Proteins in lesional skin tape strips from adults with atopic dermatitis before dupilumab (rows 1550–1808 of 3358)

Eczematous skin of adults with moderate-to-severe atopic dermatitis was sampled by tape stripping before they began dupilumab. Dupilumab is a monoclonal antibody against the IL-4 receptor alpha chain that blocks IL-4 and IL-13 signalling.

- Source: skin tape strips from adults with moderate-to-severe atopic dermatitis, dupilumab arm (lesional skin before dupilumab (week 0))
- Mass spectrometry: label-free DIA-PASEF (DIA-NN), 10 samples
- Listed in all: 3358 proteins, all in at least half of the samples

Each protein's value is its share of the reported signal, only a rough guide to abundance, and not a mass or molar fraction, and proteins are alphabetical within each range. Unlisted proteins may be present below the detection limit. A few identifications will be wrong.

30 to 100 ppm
ABCD3 (ATP-binding cassette sub-family D member 3); ABCF3 (ATP-binding cassette sub-family F member 3); ABHD12B (Protein ABHD12B); ABRAXAS2 (BRISC complex subunit Abraxas 2); ACAD8 (Isobutyryl-CoA dehydrogenase, mitochondrial); ACAD9 (Complex I assembly factor ACAD9, mitochondrial); ACBD3 (Golgi resident protein GCP60); ACO1 (Cytoplasmic aconitate hydratase); ADSL (Adenylosuccinate lyase); AFDN (Afadin); ALDH1A1 (Aldehyde dehydrogenase 1A1); ALDH1A3 (Retinaldehyde dehydrogenase 3); ALOX15 (Polyunsaturated fatty acid lipoxygenase ALOX15); AMDHD2 (N-acetylglucosamine-6-phosphate deacetylase); AMPD3 (AMP deaminase 3); ANKRD35 (Ankyrin repeat domain-containing protein 35); ANO10 (Anoctamin-10); ANO8 (Anoctamin-8); AP1G2 (AP-1 complex subunit gamma-like 2); APOC2 (Apolipoprotein C-II); ARSA (Arylsulfatase A); ASCC3 (Activating signal cointegrator 1 complex subunit 3); ASL (Argininosuccinate lyase); ASS1 (Argininosuccinate synthase); ATG2A (Autophagy-related protein 2 homolog A); ATG3 (Ubiquitin-like-conjugating enzyme ATG3).
ATG7 (Ubiquitin-like modifier-activating enzyme ATG7); ATP1A1 (Sodium/potassium-transporting ATPase subunit alpha-1); ATP2B4 (Plasma membrane calcium-transporting ATPase 4); ATP6V1D (V-type proton ATPase subunit D); B4GALT4 (Beta-1,4-galactosyltransferase 4); BDH1 (D-beta-hydroxybutyrate dehydrogenase, mitochondrial); BICD2 (Protein bicaudal D homolog 2); BROX (BRO1 domain-containing protein BROX); C1S (Complement C1s subcomponent); C2 (Complement C2); C7 (Complement component C7); CAPRIN1 (Caprin-1); CARHSP1 (Calcium-regulated heat-stable protein 1); CAST (Calpastatin); CC2D1A (Coiled-coil and C2 domain-containing protein 1A); CCDC120 (Coiled-coil domain-containing protein 120); CCDC47 (PAT complex subunit CCDC47); CCL22 (C-C motif chemokine 22); CD207 (C-type lectin domain family 4 member K); CDC42BPB (Serine/threonine-protein kinase MRCK beta); CHMP4B (Charged multivesicular body protein 4b); CKAP5 (Cytoskeleton-associated protein 5); CLASP1 (CLIP-associating protein 1); CPQ (Carboxypeptidase Q); CSDE1 (Cold shock domain-containing protein E1); CSNK2A2 (Casein kinase II subunit alpha').
CTBP1 (C-terminal-binding protein 1); CTNNB1 (Catenin beta-1); CUL1 (Cullin-1); CUL2 (Cullin-2); CYB5B (Cytochrome b5 type B); DAAM1 (Disheveled-associated activator of morphogenesis 1); DCTN5 (Dynactin subunit 5); DCTN6 (Dynactin subunit 6); DENND10P1 (Putative DENN domain-containing protein 10 B); DIABLO (Diablo IAP-binding mitochondrial protein); DIAPH1 (Protein diaphanous homolog 1); DNM1L (Dynamin-1-like protein); DSC2 (Desmocollin-2); DUOXA1 (Dual oxidase maturation factor 1); EIF1 (Eukaryotic translation initiation factor 1); EIF2B4 (Translation initiation factor eIF2B subunit delta); EIF3G (Eukaryotic translation initiation factor 3 subunit G); EIF5B (Eukaryotic translation initiation factor 5B); ELL (RNA polymerase II elongation factor ELL); EMC2 (ER membrane protein complex subunit 2); EPHX1 (Epoxide hydrolase 1); EPS15 (Epidermal growth factor receptor substrate 15); EPS15L1 (Epidermal growth factor receptor substrate 15-like 1); ESRP1 (Epithelial splicing regulatory protein 1); ESYT1 (Extended synaptotagmin-1); ETFB (Electron transfer flavoprotein subunit beta).
EXOSC2 (Exosome complex component RRP4); F11R (Junctional adhesion molecule A); FAF2 (FAS-associated factor 2); FAM135A (Protein FAM135A); FAM83F (Protein FAM83F); FAM98B (Protein FAM98B); FNTA (Protein farnesyltransferase/geranylgeranyltransferase type-1 subunit alpha); GABARAPL2 (Gamma-aminobutyric acid receptor-associated protein-like 2); GALNS (N-acetylgalactosamine-6-sulfatase); GBP1 (Guanylate-binding protein 1); GGPS1 (Geranylgeranyl pyrophosphate synthase); GLUD1 (Glutamate dehydrogenase 1, mitochondrial); GOLGA7 (Golgin subfamily A member 7); GPAA1 (GPI-anchor transamidase component GPAA1); GPD2 (Glycerol-3-phosphate dehydrogenase, mitochondrial); GSPT1 (Eukaryotic peptide chain release factor GTP-binding subunit ERF3A); GSTK1 (Glutathione S-transferase kappa 1); GSTZ1 (Maleylacetoacetate isomerase); HK2 (Hexokinase-2); HLA-DRB1 (HLA class II histocompatibility antigen, DRB1 beta chain); HMGB2 (High mobility group protein B2); HNRNPH3 (Heterogeneous nuclear ribonucleoprotein H3); HNRNPUL1 (Heterogeneous nuclear ribonucleoprotein U-like protein 1); HOOK1 (Protein Hook homolog 1); HSPA4L (Heat shock 70 kDa protein 4L); HSPB8 (Heat shock protein beta-8).
IDH3A (Isocitrate dehydrogenase [NAD] subunit alpha, mitochondrial); IDUA (Alpha-L-iduronidase); IFI35 (Interferon-induced 35 kDa protein); IL36A (Interleukin-36 alpha); IPO4 (Importin-4); ISG15 (Ubiquitin-like protein ISG15); KCTD5 (BTB/POZ domain-containing protein KCTD5); KDSR (3-ketodihydrosphingosine reductase); KRT84 (Keratin, type II cuticular Hb4); KRT85 (Keratin, type II cuticular Hb5); LAMTOR1 (Ragulator complex protein LAMTOR1); LARP7 (La-related protein 7); LCLAT1 (Lysocardiolipin acyltransferase 1); LETM1 (Mitochondrial proton/calcium exchanger protein); LNX1 (E3 ubiquitin-protein ligase LNX); LPCAT3 (Lysophospholipid acyltransferase 5); LRBA (Lipopolysaccharide-responsive and beige-like anchor protein); LRP10 (Low-density lipoprotein receptor-related protein 10); LSM2 (U6 snRNA-associated Sm-like protein LSm2); LSM7 (U6 snRNA-associated Sm-like protein LSm7); LYPLAL1 (Lysophospholipase-like protein 1); MAGOH/MAGOHB (Protein mago nashi homolog); MAP2K3 (Dual specificity mitogen-activated protein kinase kinase 3); MLF2 (Myeloid leukemia factor 2); MNDA (Myeloid cell nuclear differentiation antigen); MOB4 (MOB-like protein phocein).
MPP7 (MAGUK p55 subfamily member 7); MROH6 (Maestro heat-like repeat-containing protein family member 6); MTA2 (Metastasis-associated protein MTA2); MTCH2 (Mitochondrial carrier homolog 2); MVK (Mevalonate kinase); MYO1D (Unconventional myosin-Id); MYO5B (Unconventional myosin-Vb); NAA15 (N-alpha-acetyltransferase 15, NatA auxiliary subunit); NAE1 (NEDD8-activating enzyme E1 regulatory subunit); NANS (N-acetylneuraminate-9-phosphate synthase); NAP1L1 (Nucleosome assembly protein 1-like 1); NAXD (ATP-dependent (S)-NAD(P)H-hydrate dehydratase); NBEAL2 (Neurobeachin-like protein 2); NCF2 (Neutrophil cytosol factor 2); NDUFB4 (NADH dehydrogenase [ubiquinone] 1 beta subcomplex subunit 4); NDUFS1 (NADH-ubiquinone oxidoreductase 75 kDa subunit, mitochondrial); NDUFS3 (NADH dehydrogenase [ubiquinone] iron-sulfur protein 3, mitochondrial); NDUFV1 (NADH dehydrogenase [ubiquinone] flavoprotein 1, mitochondrial); NLRX1 (NLR family member X1); NOMO3/NOMO1/NOMO2 (BOS complex subunit NOMO3); NT5C2 (Cytosolic purine 5'-nucleotidase); NUDT16 (U8 snoRNA-decapping enzyme); NUDT2 (Bis(5'-nucleosyl)-tetraphosphatase [asymmetrical]); OASL (2'-5'-oligoadenylate synthase-like protein); OCLN (Occludin); OGDH (2-oxoglutarate dehydrogenase complex component E1).
PABPC4 (Polyadenylate-binding protein 4); PBDC1 (Protein PBDC1); PCDHA6 (Protocadherin alpha-6); PDHA1 (Pyruvate dehydrogenase E1 component subunit alpha, somatic form, mitochondrial); PEF1 (Peflin); PFKFB2 (6-phosphofructo-2-kinase/fructose-2,6-bisphosphatase 2); PGAM5 (Serine/threonine-protein phosphatase PGAM5, mitochondrial); PGLYRP4 (Peptidoglycan recognition protein 4); PGP (Glycerol-3-phosphate phosphatase); PGRMC2 (Membrane-associated progesterone receptor component 2); PI4KA (Phosphatidylinositol 4-kinase alpha); PICALM (Phosphatidylinositol-binding clathrin assembly protein); PLCH1 (1-phosphatidylinositol 4,5-bisphosphate phosphodiesterase eta-1); PLK3 (Serine/threonine-protein kinase PLK3); POLD1 (DNA polymerase delta catalytic subunit); PPFIBP2 (Liprin-beta-2); PPIF (Peptidyl-prolyl cis-trans isomerase F, mitochondrial); PPP4R1 (Serine/threonine-protein phosphatase 4 regulatory subunit 1); PRKCD (Protein kinase C delta type); PRMT1 (Protein arginine N-methyltransferase 1); PSMD9 (26S proteasome non-ATPase regulatory subunit 9); PSMF1 (Proteasome inhibitor PI31 subunit); RAB3GAP2 (Rab3 GTPase-activating protein non-catalytic subunit); RAB4A (Ras-related protein Rab-4A); RAB5B (Ras-related protein Rab-5B); RAB5C (Ras-related protein Rab-5C).
RABGGTA (Geranylgeranyl transferase type-2 subunit alpha); RBM47 (RNA-binding protein 47); RBMS1 (RNA-binding motif, single-stranded-interacting protein 1); RBMX (RNA-binding motif protein, X chromosome); RELCH (RAB11-binding protein RELCH); RETN (Resistin); RNASET2 (Ribonuclease T2); RNF167 (E3 ubiquitin-protein ligase RNF167); RP2 (Protein XRP2); RPIA (Ribose-5-phosphate isomerase); RPL19 (Large ribosomal subunit protein eL19); RPS23 (Small ribosomal subunit protein uS12); RPS6KB2 (Ribosomal protein S6 kinase beta-2); RRAGC (Ras-related GTP-binding protein C); RUFY1 (RUN and FYVE domain-containing protein 1); SAMD9 (Sterile alpha motif domain-containing protein 9); SAMHD1 (Deoxynucleoside triphosphate triphosphohydrolase SAMHD1); SAMM50 (Sorting and assembly machinery component 50 homolog); SEC22B (Vesicle-trafficking protein SEC22b); SEC23IP (SEC23-interacting protein); SEPTIN9 (Septin-9); SERPINF1 (Pigment epithelium-derived factor); SH3GLB2 (Endophilin-B2); SIGMAR1 (Sigma non-opioid intracellular receptor 1); SLC25A1 (Tricarboxylate transport protein, mitochondrial); SLC25A13 (Electrogenic aspartate/glutamate antiporter SLC25A13, mitochondrial).
SLC30A7 (Zinc transporter 7); SLC5A1 (Sodium/glucose cotransporter 1); SMAP1 (Stromal membrane-associated protein 1); SNRNP200 (U5 small nuclear ribonucleoprotein 200 kDa helicase); SNRNP70 (U1 small nuclear ribonucleoprotein 70 kDa); SNX6 (Sorting nexin-6); SORT1 (Sortilin); SRC (Proto-oncogene tyrosine-protein kinase Src); SRP68 (Signal recognition particle subunit SRP68); SRPRB (Signal recognition particle receptor subunit beta); SRRM1 (Serine/arginine repetitive matrix protein 1); SSH3 (Protein phosphatase Slingshot homolog 3); ST13P4 (Putative protein FAM10A4); STRBP (Spermatid perinuclear RNA-binding protein); STRN (Striatin); STT3B (Dolichyl-diphosphooligosaccharide--protein glycosyltransferase subunit STT3B); STX12 (Syntaxin-12); STXBP5 (Syntaxin-binding protein 5); SUGT1 (Protein SGT1 homolog); SUPT16H (FACT complex subunit SPT16); SYTL1 (Synaptotagmin-like protein 1); TAOK1 (Serine/threonine-protein kinase TAO1); TCAF2 (TRPM8 channel-associated factor 2); THOP1 (Thimet oligopeptidase); TLE3 (Transducin-like enhancer protein 3); TMEM30A (Cell cycle control protein 50A).
TNKS1BP1 (182 kDa tankyrase-1-binding protein); TNPO2 (Transportin-2); TNPO3 (Transportin-3); TOM1L1 (TOM1-like protein 1); TOR1AIP1 (Torsin-1A-interacting protein 1); TOR1B (Torsin-1B); TST (Thiosulfate sulfurtransferase); TTC1 (Tetratricopeptide repeat protein 1); TXNDC12 (Thioredoxin domain-containing protein 12); U2AF2 (Splicing factor U2AF 65 kDa subunit); UBE2K (Ubiquitin-conjugating enzyme E2 K); UBE2V2 (Ubiquitin-conjugating enzyme E2 variant 2); UBQLN1 (Ubiquilin-1); UCHL5 (Ubiquitin carboxyl-terminal hydrolase isozyme L5); UFM1 (Ubiquitin-fold modifier 1); UGDH (UDP-glucose 6-dehydrogenase); UMPS (Uridine 5'-monophosphate synthase); UPF1 (Regulator of nonsense transcripts 1); VPS33B (Vacuolar protein sorting-associated protein 33B); VPS35L (VPS35 endosomal protein-sorting factor-like); VPS4A (Vacuolar protein sorting-associated protein 4A); WDR26 (WD repeat-containing protein 26); WDR45 (WD repeat domain phosphoinositide-interacting protein 4); XPO7 (Exportin-7); YKT6 (Synaptobrevin homolog YKT6).